atpB, ATP synthase subunit beta, chloroplastic, Chlamydomonas reinhardtii

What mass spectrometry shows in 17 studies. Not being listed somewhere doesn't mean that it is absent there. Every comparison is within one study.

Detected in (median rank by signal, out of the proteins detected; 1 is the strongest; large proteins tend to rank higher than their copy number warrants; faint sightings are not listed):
cultured cells [#5 of 1900 (12 studies, middle half 3 to 14)]

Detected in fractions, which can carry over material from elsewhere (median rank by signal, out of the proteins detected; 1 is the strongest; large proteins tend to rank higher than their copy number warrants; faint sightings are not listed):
chloroplasts, thylakoid membranes [#1 of 380 (1 study)]
chloroplasts, low-density membrane [#1 of 210 (1 study)]
cultured cells, membranes [#4 of 1800 (1 study)]
cultured cells, thylakoids [#8 of 2200 (1 study)]
thylakoids, BN-PAGE gel region [#28 of 820 (1 study)]
cultured cells, culture medium [#37 of 690 (1 study)]
cultured cells, extracellular vesicles [#210 of 1400 (1 study)]